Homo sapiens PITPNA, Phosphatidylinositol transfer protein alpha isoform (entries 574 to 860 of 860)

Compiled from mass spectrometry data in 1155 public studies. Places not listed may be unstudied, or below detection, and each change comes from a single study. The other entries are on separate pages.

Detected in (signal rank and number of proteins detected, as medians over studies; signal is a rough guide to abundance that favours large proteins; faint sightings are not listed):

PSN1 cells [#3200 of 8900 (1 study)]
colon goblet cells [#2800 of 6800 (1 study)]
VL-17A cells [#2700 of 6100 (1 study)]
brain microvascular endothelial cells [#2500 of 5100 (4 studies, 2300 to 2900)]
astrocytes [#2400 of 4800 (2 studies, 2000 to 2800)]
ACHN cells [#2000 of 3400 (1 study)]
iPSC-derived cardiac cells [#2900 of 6800 (1 study)]
A2780 cells [#3000 of 7600 (2 studies, 2500 to 3500)]
KGN cells [#2200 of 4100 (3 studies, 1800 to 2500)]
AMO-1 cells [#2500 of 5300 (1 study)]
PC-3 and PC-3M cells [#1800 of 2600 (1 study)]
hepatocyte-like cells [#2000 of 3300 (1 study)]
CA1 region of hippocampus [#2500 of 5300 (1 study)]
colon cancer cells [#2700 of 6100 (1 study)]
HepG2 cells [#2900 of 7000 (16 studies, middle half 2600 to 3800)]
BT40 cells [#2400 of 4600 (1 study)]
Kasumi-1 cells [#2300 of 4500 (2 studies, 1300 to 3400)]
SCC13 cells [#2300 of 4400 (1 study)]
KURAMOCHI cells [#2500 of 5100 (1 study)]
OV81.2 cells [#3000 of 7200 (1 study)]
OE33 cells [#2400 of 4600 (2 studies, 2300 to 2400)]
MOLT-16 cells [#2100 of 3400 (1 study)]
liver metastasis [#3000 of 7000 (1 study)]
NCI-H838 cells [#2000 of 3100 (1 study)]
patient-derived glioblastoma cells [#2300 of 4100 (1 study)]
Caki-2 cells [#2100 of 3300 (1 study)]
MO3.13 cells [#2000 of 3200 (1 study)]
K029A cells [#2900 of 6600 (1 study)]
MOLT-4 cells [#2700 of 5600 (2 studies, 2500 to 2900)]
aortic valve [#2200 of 3800 (1 study)]
RPTEC/TERT1 cells [#2300 of 4000 (1 study)]
SUM159PT cells [#2700 of 5600 (5 studies, 1900 to 3800)]
kidney tubules [#2600 of 5000 (1 study)]
adipose-derived stem cells [#2000 of 3100 (1 study)]
CD8+ T cells [#2000 of 2900 (1 study)]
MD55A3 cells [#3200 of 7700 (1 study)]
K562 cells [#2900 of 6200 (19 studies, middle half 2000 to 3000)]
UPMD2 cells [#2100 of 3200 (1 study)]
Hep3B2.1-7 cells [#3000 of 6600 (1 study)]
SK-N-BE(2) cells (Homo sapiens with Human alphaherpesvirus 3) [#2800 of 5600 (1 study)]
SK-N-BE(2) cells [#3000 of 6600 (2 studies, 2900 to 3100)]
HEL92.1.7 cells [#2800 of 5800 (1 study)]
naive pluripotent stem cells [#2400 of 4300 (1 study)]
AML cells [#2800 of 5800 (4 studies, 2500 to 3400)]
D283 Med cells [#3600 of 9600 (1 study)]
regulatory T cells [#2100 of 3100 (1 study)]
451Lu cells [#2300 of 4000 (1 study)]
CD8+ CAR-T cells [#3000 of 6400 (1 study)]
NB4 cells [#2900 of 6000 (1 study)]
Tig120 fibroblasts [#2200 of 3500 (1 study)]
pancreatic tumor epithelium [#2100 of 3200 (1 study)]
KCNR cells [#3500 of 8700 (1 study)]
SIG-M5 cells [#2900 of 5800 (1 study)]
Mast97 cells [#3500 of 8700 (1 study)]
CD4+ T cells [#2800 of 5300 (2 studies, 1900 to 3600)]
HT-29 cells [#3300 of 7500 (5 studies, 2400 to 3500)]
HPB-ALL cells [#2200 of 3200 (1 study)]
OVSAHO cells [#2700 of 5000 (1 study)]
rectal cancer [#2400 of 4000 (1 study)]
THP-1 cells [#2900 of 5900 (9 studies, middle half 2500 to 3100)]
H441 cells [#3400 of 7700 (2 studies, 3300 to 3400)]
EOL-1 cells [#2900 of 5900 (1 study)]
Calu-3 cells [#3300 of 7400 (2 studies, 3200 to 3400)]
SET-2 cells [#3000 of 5900 (1 study)]
CD4+ CAR-T cells [#2800 of 5100 (1 study)]
HEL cells [#2900 of 5500 (1 study)]
PL-21 cells [#2900 of 5700 (1 study)]
H4 cells [#2800 of 5100 (1 study)]
HMC3 cells [#3500 of 8100 (2 studies, 3100 to 3900)]
HFF-1 cells (Homo sapiens with Human betaherpesvirus 5) [#2800 of 5100 (1 study)]
SK-N-SH cells (Homo sapiens with Japanese encephalitis virus) [#2200 of 3200 (1 study)]
MOLM-13 cells [#3000 of 5800 (3 studies, 1300 to 3000)]
pancreatic cancer cell lines [#2300 of 3500 (1 study)]
KG-1a cells [#3100 of 6000 (1 study)]
OCI-AML2 cells [#2900 of 5200 (2 studies, 2800 to 3000)]
RPMI-8226 cells [#3100 of 6200 (2 studies, 3000 to 3200)]
A549 cells (Homo sapiens with Human adenovirus C serotype 5) [#3000 of 5600 (1 study)]
DU145 cells [#3100 of 6200 (2 studies, 2800 to 3500)]
MAST109 cells [#3700 of 8700 (1 study)]
iPSC-derived cardiomyocyte differentiation culture [#2600 of 4400 (1 study)]
colorectal adenoma [#3200 of 6300 (2 studies, 3000 to 3400)]
urothelial tumor cells [#2500 of 3700 (1 study)]
UT-7 cells [#3100 of 5900 (1 study)]
bone marrow stromal stem cells [#2500 of 3700 (1 study)]
induced regulatory T cells [#2400 of 3500 (1 study)]
mammary xenograft tumor (Homo sapiens with Mus musculus) [#3700 of 8100 (1 study)]
right atrial appendage [#2600 of 3900 (1 study)]
soleus muscle [#2800 of 4700 (2 studies, 2100 to 3500)]
HPNE cells [#2900 of 4900 (1 study)]
ERα-CALUX cells [#2900 of 4700 (1 study)]
KM12 cells [#3100 of 5500 (2 studies, 1900 to 4300)]
craniopharyngioma [#3000 of 5300 (1 study)]
HBEC3-KT cells [#2900 of 4600 (1 study)]
MDA-MB-415 cells [#2700 of 4000 (1 study)]
pancreatic cancer cells [#3500 of 7000 (2 studies, 3000 to 4100)]
MEG-01 cells [#3600 of 7300 (2 studies, 3200 to 4000)]
SKM-1 cells [#3300 of 6000 (1 study)]
Mono-Mac-6 cells [#3300 of 6000 (1 study)]
KG-1 cells [#3300 of 6000 (1 study)]
PLB-985 cells [#3300 of 5900 (1 study)]
RCC4 cells [#3400 of 6300 (1 study)]
temporal artery [#2800 of 4200 (1 study)]
SKOV3-IP1 cells [#3500 of 6300 (1 study)]
KMS-34 cells [#3000 of 4700 (1 study)]
peripheral blood leukemia cells [#3300 of 5700 (2 studies, 3200 to 3400)]
LM3 cells [#3200 of 5300 (1 study)]
HepAD38 cells [#3000 of 4400 (1 study)]
DKFZ-BT40 cells [#3400 of 5600 (1 study)]
HCT-15 cells [#3400 of 5900 (2 studies, 2900 to 4000)]
NCI-H660 cells [#4500 of 9500 (1 study)]
MelJuSo cells [#3800 of 6700 (1 study)]
ME-1 cells [#3500 of 5800 (1 study)]
ES-2 cells [#3300 of 4800 (1 study)]
SK-MEL-239 cells [#3200 of 4700 (1 study)]
aortic smooth muscle cells [#3400 of 5300 (1 study)]
proximal tubular epithelial cells [#3800 of 6400 (1 study)]
AML blasts [#3600 of 5800 (2 studies, 3300 to 3900)]
HPAF-II cells [#3400 of 4900 (1 study)]
bladder cancer cell lines [#3400 of 4900 (1 study)]
Huh7 cells (Homo sapiens with SARS coronavirus) [#3900 of 6500 (1 study)]
Flp-In T-REx 293 cells [#4500 of 8300 (1 study)]
MFM223 and MDA-MB-231 cells [#4200 of 6900 (1 study)]
MM6 cells [#4000 of 5900 (1 study)]
Huh7 cells (Homo sapiens with MERS coronavirus) [#4400 of 6900 (1 study)]
OV231 cells [#4900 of 7200 (1 study)]
BE(2)-C cells [#5100 of 7400 (1 study)]

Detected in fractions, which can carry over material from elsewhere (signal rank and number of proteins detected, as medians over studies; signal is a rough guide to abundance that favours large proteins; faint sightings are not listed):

retinal pigment epithelium, mitochondria-enriched fraction [#210 of 4100 (1 study)]
cerebral cortex, synaptoneurosomes [#340 of 5400 (1 study)]
spinal cord, synaptoneurosomes [#500 of 5500 (1 study)]
bronchoalveolar lavage fluid, depleted of abundant proteins [#310 of 1700 (1 study)]
blood, depleted of abundant proteins [#260 of 1100 (1 study)]
Man-13 embryonic stem cells, culture medium [#450 of 2300 (1 study)]
frontal cortex, aggregate-depleted supernatant [#370 of 1500 (1 study)]
white matter, extracellular vesicles [#560 of 3500 (1 study)]
fibroblasts, cytosol (Homo sapiens with Murine respirovirus) [#750 of 5900 (1 study)]
HPDE cells, culture medium [#440 of 2000 (1 study)]
fibroblasts, cytosol [#780 of 6100 (1 study)]
iPSC-derived astrocytes, culture medium [#600 of 3100 (1 study)]
HUVEC, culture medium [#660 of 3100 (1 study)]
bronchial epithelial cells, mucus [#760 of 4000 (1 study)]
angular gyrus, sarkosyl-insoluble fraction [#790 of 4000 (1 study)]
nasal epithelial cells, mucus [#790 of 4000 (1 study)]
seminal plasma, extracellular vesicles [#600 of 2200 (1 study)]
retina, RIPA buffer extract [#920 of 4600 (1 study)]
brain white matter, myelin [#930 of 4600 (1 study)]
iPSC-derived motor neurons, synaptosomes [#800 of 3300 (1 study)]
HBEC34-KT cells, culture medium [#1000 of 5000 (1 study)]
SW480 cells, culture medium [#1100 of 5100 (1 study)]
HEK293 cells, cytosol [#930 of 3500 (1 study)]
colorectal cancer organoids, culture medium [#990 of 3700 (1 study)]
IMR-90 cells, soluble fraction [#1600 of 7100 (1 study)]
LS1034 cells, culture medium [#1400 of 5700 (1 study)]
engineered vascular tissue, soluble extract [#1700 of 8100 (1 study)]
A549 cells, late endosomes (Homo sapiens with Influenza A virus) [#1700 of 7200 (1 study)]
Huh7 cells, cytoplasm [#1500 of 5700 (1 study)]
engineered vascular tissue, ECM-enriched extract (guanidine) [#2300 of 7800 (1 study)]

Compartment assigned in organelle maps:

cytosol [U2OS cells, Flp-In 293 cells, HEK293 cells, SGBS adipocytes, SGBS preadipocytes, iNeurons, iPSC-CMs, CFBE41o- cells, A549 cells]

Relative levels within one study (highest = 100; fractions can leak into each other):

foreskin fibroblasts 100, embryoid bodies 53, induced pluripotent stem cells 47
RKO cells 100, induced pluripotent stem cells 38, HT-29 cells 32
OCI-AML5 cells 100, SD-1 cells 90, OCI-AML3 cells 83, ML-2 cells 82, down to MM6 cells 29
SK-MEL-3 cells 100, A375 cells 77, SH-4 cells 49, SK-MEL-1 cells 42, down to RPMI-7951 cells 33
COG-LL-394h cells 100, TALL-104 cells 86, MHH-CALL-4 cells 75, KOPN-8 cells 71, down to NALL-1 cells 30
COR-L24 cells 100, TT cells 52, KYSE-270 cells 45, SU.86.86 cells 40
RPE1 cells 100, HEK293T cells 88, HCT116 cells 78, U2OS cells 57
HuH-1 cells 100, SNU-387 cells 82, HuH-6 cells 82, PH5CH hepatocytes 81, down to HLE cells 37
NCI-H1975 cells 100, Jurkat cells 76, MCF7 cells 70, BLM cells 69, down to A431 cells 33
AsPC-1 cells 100, PANC-1 cells 93, SW1990 cells 82, HPAC cells 66, down to Panc 10.05 cells 19
HuH-1 cells 100, Huh-6 cells 82, SNU-387 cells 81, PH5CH cells 81, down to HLE cells 37
NCI-H23 cells culture medium 100, NCI-H1975 cells culture medium 83, NCI-H1437 cells culture medium 34
pancreatic stellate cells 100, PANC-1 and stellate cell co-culture 52, PANC-1 cells 48
pancreatic stellate cells 100, PANC-1 and stellate cell co-culture 63, PANC-1 cells 43
fractions of neural stem cells: cytosol 100, whole 81, nucleus 28
BT-549 cells 100, MCF10A cells 43, MDA-MB-231 cells 36
fractions of HEK293T cells: whole 100, microsomes 70, REEP5-positive ER membrane vesicles 57
fractions of MDA-MB-231 cells: large extracellular vesicles 100, blebbisomes 66, motile vesicles 62, small extracellular vesicles 34

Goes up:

22Rv1 prostate cancer cells vs benign RWPE-1 cells, both in MEM, in human 22Rv1 prostate cancer cells vs human RWPE-1 benign prostate epithelial cells: 2.1-fold (n=3)
BT-549 triple-negative breast cancer cells vs non-tumorigenic MCF-10A cells, in human BT-549 breast cancer cells vs human MCF-10A breast epithelial cells: 2.4-fold (n=9)
SARS-CoV-2 infection (24 h) vs mock, in human Calu-3 cells: 1.6-fold (n=3)
hESC-macrophage engraftment vs no macrophages, day 3, in engineered cardiac microtissues from human embryonic stem cell-derived cardiomyocytes and fibroblasts: 2.5-fold (n=7)
hESC-macrophage engraftment vs no macrophages, day 14, in engineered cardiac microtissues from human embryonic stem cell-derived cardiomyocytes and fibroblasts: 1.7-fold (n=9)
day 70 vs day 0 of differentiation, in human cerebral organoids derived from stem cells: 1.6-fold (n=4)
day 120 vs day 0 of differentiation, in human cerebral organoids derived from stem cells: 1.6-fold (n=4)
subarachnoid hemorrhage vs control, in cerebrospinal fluid from human patients: 2.1-fold (n=4)
neurons vs neural progenitor cells, in cortical neurons differentiated from human induced pluripotent stem cells vs neural progenitor cells differentiated from human induced pluripotent stem cells: 1.7-fold (n=6)
cortical organoids (IDMA medium) vs undifferentiated iPSCs, in 10-week cortical organoids differentiated from human induced pluripotent stem cells vs human induced pluripotent stem cells (UCLiOO017-A-1 line): 2.3-fold (n=3)
cortical organoids (BrainPhys medium) vs undifferentiated iPSCs, in 10-week cortical organoids differentiated from human induced pluripotent stem cells vs human induced pluripotent stem cells (UCLiOO017-A-1 line): 2-fold (n=3)
60 days of differentiation vs undifferentiated stem cells, in human neocortex-derived neuroepithelial stem cell cultures: 2.6-fold (n=3)
90 days of differentiation vs undifferentiated stem cells, in human neocortex-derived neuroepithelial stem cell cultures: 4.3-fold (n=3)
120 days of differentiation vs undifferentiated stem cells, in human neocortex-derived neuroepithelial stem cell cultures: 1.6-fold (n=2)
embryoid body differentiation vs undifferentiated stem cells, in embryoid bodies differentiated from human HS980 embryonic stem cells vs human HS980 embryonic stem cells: 1.6-fold (n=3)
10-fold excess cysteine vs complete medium (24 h), in human HEK293T cells: 1.6-fold (n=4)
day 11 vs day 7 of culture, in human hematopoietic stem cells cultured ex vivo: 1.9-fold (n=4)
HNF4A DNA-binding domain deletion vs wild type, at day 16, in immature hepatocytes (day 16 of differentiation) derived from human embryonic stem cells: 1.8-fold (n=4)
Inflachromene (5 days) vs untreated, in proliferative early-passage human IMR90 lung fibroblasts: 1.5-fold (n=3)
Ngn2-induced neurons (18 days) vs hiPSCs, in human hiPSC-derived Ngn2-induced neurons vs human hiPSCs: 3.3-fold (n=2)
differentiation time point 10 vs time point 1, in human iPSC-derived NGN2-induced glutamatergic neurons: 2.4-fold (n=2)
day 6 vs day 0 of neuronal differentiation, in H9 human embryonic stem cells differentiating into induced neurons by NGN2 induction: 1.5-fold (n=2)
day 8 vs day 0 of neuronal differentiation, in H9 human embryonic stem cells differentiating into induced neurons by NGN2 induction: 1.9-fold (n=2)
day 10 vs day 0 of neuronal differentiation, in H9 human embryonic stem cells differentiating into induced neurons by NGN2 induction: 2-fold (n=2)
day 12 vs day 0 of neuronal differentiation, in H9 human embryonic stem cells differentiating into induced neurons by NGN2 induction: 2.2-fold (n=2)
day 40 neurons vs undifferentiated iPSCs, in human iPSC-derived NGN2-induced glial-free excitatory neurons (igNeurons) differentiated from iPSCs: 1.6-fold (n=3)
day 7 of neuronal induction vs undifferentiated iPSCs, in human iPSC-derived cells carrying doxycycline-inducible NGN2, cultured feeder-free: 3-fold (n=3)
day 14 of neuronal induction vs undifferentiated iPSCs, in human iPSC-derived cells carrying doxycycline-inducible NGN2, cultured feeder-free: 2.4-fold (n=3)
iPSC-derived endothelial cells (day 21) vs undifferentiated iPSCs, in human iPSC-derived endothelial cells vs human induced pluripotent stem cells: 2.6-fold (n=3)
day 17 of differentiation vs day 0, in human induced pluripotent stem cells differentiated into keratinocytes in culture: 1.5-fold (n=5)
IFNγ plus LPS (48 h) vs untreated, in macrophages differentiated from human induced pluripotent stem cells: 1.6-fold (n=3)
IFNγ plus LPS vs IL-4 (48 h), in macrophages differentiated from human induced pluripotent stem cells: 1.8-fold (n=3)
day 7 of neuronal differentiation vs undifferentiated iPSCs, in human KOLF2.1J iPSCs differentiated into neurons in culture: 2-fold (n=5)
day 10 of neuronal differentiation vs undifferentiated iPSCs, in human KOLF2.1J iPSCs differentiated into neurons in culture: 3-fold (n=5)
day 14 of neuronal differentiation vs undifferentiated iPSCs, in human KOLF2.1J iPSCs differentiated into neurons in culture: 3.3-fold (n=5)
day 21 of neuronal differentiation vs undifferentiated iPSCs, in human KOLF2.1J iPSCs differentiated into neurons in culture: 2.7-fold (n=5)
day 28 of neuronal differentiation vs undifferentiated iPSCs, in human KOLF2.1J iPSCs differentiated into neurons in culture: 3.1-fold (n=5)
chronic BRAF-inhibitor resistant vs parental, both DMSO-treated, in human K029A melanoma cells: 1.5-fold (n=3)
ATP6V1E1 knockdown vs non-targeting control, in lysosomes isolated by Lyso-IP from human K562 CRISPRi cells (total lysosomal extract): 1.7-fold (n=3)
severe alcohol-related hepatitis vs healthy liver, in RIPA-soluble protein fraction of human liver tissue: 1.7-fold (n=11)
LNCaP prostate cancer cells vs benign RWPE-1 cells, both in MEM, in human LNCaP prostate cancer cells vs human RWPE-1 benign prostate epithelial cells: 3.6-fold (n=3)
day 15 of differentiation vs day 0, wild type, in human LUHMES cells differentiated towards neurons in culture: 2.2-fold (n=3)
STARD7 shRNA knockdown vs control shRNA, in human MCF7 breast cancer cells: 1.6-fold (n=3)
palbociclib (7 days) vs DMSO, in serum-containing medium, in human MDA-MB-231 breast cancer cells: 1.5-fold (n=2)
palbociclib (7 days) vs DMSO, serum-free medium for the last 24 h, in human MDA-MB-231 breast cancer cells: 1.6-fold (n=3)
palbociclib (7 days) vs DMSO, in serum-free culture medium of human MDA-MB-231 breast cancer cells: 1.5-fold (n=3)
100 nM crenolanib vs DMSO control, in extracellular vesicles secreted by human MOLM-14 acute myeloid leukemia cells: 1.4-fold (n=3)
10 nM crenolanib plus 50 nM HPI-1 vs DMSO control, in extracellular vesicles secreted by human MOLM-14 acute myeloid leukemia cells: 1.4-fold (n=3)
radioresistant OE33R vs parental radiosensitive OE33P, in human OE33 oesophageal adenocarcinoma cells: 1.8-fold (n=4)
long-term zinc treatment vs untreated, in human PC-3 prostate cancer cells: 1.8-fold (n=3)
STAU1 knockdown vs control, in human RD embryonal rhabdomyosarcoma cells: 1.6-fold (n=3)
day 3 vs day 0 of neuronal induction, 2D culture, in human ReNcell neural stem cells differentiated into neurons: 1.5-fold (n=2)
day 8 vs day 0 of neuronal induction, 2D culture, in human ReNcell neural stem cells differentiated into neurons: 1.9-fold (n=2)
day 18 vs day 0 of neuronal induction, 2D culture, in human ReNcell neural stem cells differentiated into neurons: 1.8-fold (n=2)
CTCF degradation by IAA (48 h) vs untreated, in human SEM B-cell acute lymphoblastic leukemia cells carrying an auxin-inducible degron on CTCF: 1.4-fold (n=3)
500 nM decitabine vs untreated, in human SKOV3-IP1 ovarian cancer cells: 2.1-fold (n=3)
8 days vs 0 min of differentiation, in human pluripotent stem cells differentiating into cerebral organoids: 1.3-fold (n=4)
PMA-differentiated M0 macrophages vs undifferentiated THP-1 monocytes, in PMA-differentiated human THP-1 macrophages vs human THP-1 cells: 1.5-fold (n=3)
temozolomide for 10 days vs untreated, in human U251 glioblastoma cells under continuous temozolomide treatment: 1.5-fold (n=5)
reconditioning with whole blood vs decellularized, in tissue-engineered human veins: 1.5-fold (n=15)

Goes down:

vemurafenib (24 h) vs untreated, in human A375 melanoma cells: 1.6-fold (n=3)
EBV infection (4 days) vs uninfected, in primary B cells isolated from human peripheral blood and cultured: 1.9-fold (n=3)
EBV infection (7 days) vs uninfected, in primary B cells isolated from human peripheral blood and cultured: 1.9-fold (n=3)
EBV infection (14 days) vs uninfected, in primary B cells isolated from human peripheral blood and cultured: 1.7-fold (n=3)
EBV infection (28 days) vs uninfected, in primary B cells isolated from human peripheral blood and cultured: 2.1-fold (n=3)
adipogenic differentiation (14 days) vs undifferentiated, in human bone marrow-derived mesenchymal stromal cells expanded in culture: 5.5-fold (n=5)
Barrett's esophagus vs normal esophagus, in esophageal biopsies from humans: 3.8-fold (n=5)
STIL vs FOXJ1-negative epithelium, in laser-microdissected epithelial cells from human fallopian tube lesions and high-grade serous carcinoma: 1.5-fold (n=8)
invasive carcinoma vs FOXJ1-negative epithelium, in laser-microdissected epithelial cells from human fallopian tube lesions and high-grade serous carcinoma: 1.8-fold (n=6)
chronic heat stress 39 °C for 4 days vs 37 °C, wild type, in human HEK293T cells: 1.6-fold (n=3)
day 1 vs day 0 of neuronal differentiation, in H9 human embryonic stem cells differentiating into induced neurons by NGN2 induction: 1.4-fold (n=2)
iPSC 201B7 vs parental dermal fibroblasts, in human induced pluripotent stem cells 201B7 vs human dermal fibroblasts HDF1388 in culture: 1.9-fold (n=3)
day 4 of differentiation vs day 0 iPSCs, in human Ff-I01 iPSCs differentiated into hepatocyte-like cells in 2D culture: 1.5-fold (n=2)
day 7 of differentiation vs day 0 iPSCs, in human Ff-I01 iPSCs differentiated into hepatocyte-like cells in 2D culture: 2.9-fold (n=3)
day 9 of differentiation vs day 0 iPSCs, in human Ff-I01 iPSCs differentiated into hepatocyte-like cells in 2D culture: 2.5-fold (n=3)
day 11 of differentiation vs day 0 iPSCs, in human Ff-I01 iPSCs differentiated into hepatocyte-like cells in 2D culture: 3.4-fold (n=3); this study has 3 more such comparisons
differentiation day 3 (72 h) vs proliferating myoblasts (day -1), in immortalized human KM155C25 skeletal muscle satellite cells: 1.7-fold (n=3)
differentiation day 4 (96 h) vs proliferating myoblasts (day -1), in immortalized human KM155C25 skeletal muscle satellite cells: 1.7-fold (n=3)
hepatocellular carcinoma tumor vs adjacent non-tumor tissue, in liver tissue from patients with hepatocellular carcinoma: 2-fold (n=124)
PLXNB2 siRNA knockdown vs control siRNA, both as clusters, in human MDA-MB-231 breast cancer cells: 1.9-fold (n=3)
formalin-fixed paraffin-embedded vs fresh frozen preservation, in WHO grade I meningioma tumour tissue from patients: 1.6-fold (n=8)
CAF-induced MDSC vs immature dendritic cells, in monocyte-derived myeloid cells from healthy human blood donors: 1.9-fold (n=3)
signet ring carcinoma cells vs non-cancerous epithelial cells, in laser-microdissected cells from formalin-fixed prostate tissue of a patient with signet ring cell carcinoma: 2.5-fold (n=3)
48 h after enzymatic dissociation vs undissociated monolayer, in human induced pluripotent stem cell-derived retinal pigment epithelium monolayers: 1.4-fold (n=3)

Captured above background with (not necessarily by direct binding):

6psHA pull-down vs biotin alone, in pull-downs with NeutrAvidin beads from lysates of human bone marrow stromal cells: quantified only in 6psHA (n=5)
APEX2-ULK1 vs APEX2 alone, both with FIP200 siRNA, in APEX2 proximity-labelling streptavidin pull-downs from human HEK293 Flp-In T-REx cells: 2.6-fold (n=3)
TLR7 probe vs IgG control, in streptavidin pull-downs of cell-surface proximity-labelled human MEL562 melanoma cells: quantified only in TLR7 probe (n=3)

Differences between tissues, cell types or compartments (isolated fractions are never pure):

late vs early endosomes, infected without amphotericin B, in Homo sapiens A549 cells: 2.1-fold higher (n=3)
nucleus vs cytosol, resting cells, in Homo sapiens CD4+ T cells: 4.6-fold lower (n=3)
membrane/organelle fraction vs cytosol, resting cells, in Homo sapiens CD4+ T cells: 3-fold lower (n=3)
isolated cerebral vessels vs bulk cortical tissue, in cortical brain tissue of healthy adult humans: 4.5-fold lower (n=4)
cultured fibroblasts vs cultured keratinocytes, in Homo sapiens: 2.1-fold higher (n=5)
fibroblasts vs iPSCs, in Homo sapiens: 2.1-fold higher (n=3)
foreskin fibroblasts vs HS980 embryonic stem cells, in Homo sapiens: 1.4-fold higher (n=3)
immortalized HCMEC/D3 cells vs primary HBMVEC, in Homo sapiens: 1.8-fold lower (n=3)
microsomes vs cell lysate, in human HEK293T cells expressing cleavable epitope-tagged REEP5: 1.5-fold lower (n=3)
microsomes vs cell lysate, in human HEK293T cells expressing cleavable epitope-tagged SEC61b: 1.4-fold lower (n=3)
HLE cells vs PH5CH hepatocytes, in Homo sapiens: 1.8-fold lower (n=3)
HUVECs vs iPSCs, in Homo sapiens: 3.5-fold higher (n=3)
100,000 g pellet vs 10,000 g pellet, in extracellular vesicles from conditioned medium of human Jurkat cells: 1.6-fold lower (n=3)
KURAMOCHI vs NIHOVCAR3 cells, in Homo sapiens: 2.2-fold higher (n=6)
KURAMOCHI vs CAOV3 cells, in Homo sapiens: 4.2-fold higher (n=6)
low-density vs normal-density neutrophils, both from G-CSF-treated donors, in Homo sapiens: 4.7-fold lower (n=6)
blood vessels vs alveoli, in laser-microdissected formalin-fixed paraffin-embedded lung sections from people with idiopathic pulmonary fibrosis: 4.9-fold higher (n=3)
MoVes vs small EVs, in extracellular vesicles from human MDA-MB-231 breast cancer cells: 1.7-fold higher (n=3)
nucleus vs whole cell input, in human neural stem cells: 2.8-fold lower (n=4)
nucleus vs cytosol, in human neural stem cells: 3.5-fold lower (n=4)
stroma vs tumor epithelium, in Homo sapiens: 2.1-fold higher (n=15)
RKO cells vs iPSCs, in Homo sapiens: 2.6-fold higher (n=3)
small extracellular vesicles vs cell lysate, in human SW480 colorectal cancer cells: 2.5-fold higher (n=3)
large extracellular vesicles vs cell lysate, in human SW480 colorectal cancer cells: 2.1-fold higher (n=3)

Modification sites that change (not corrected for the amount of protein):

K152 acetylation (Q00169): HDAC3 knockout with catalytically inactive HDAC3 vs wild type, in human HAP1 cells: 1.4-fold lower (n=3)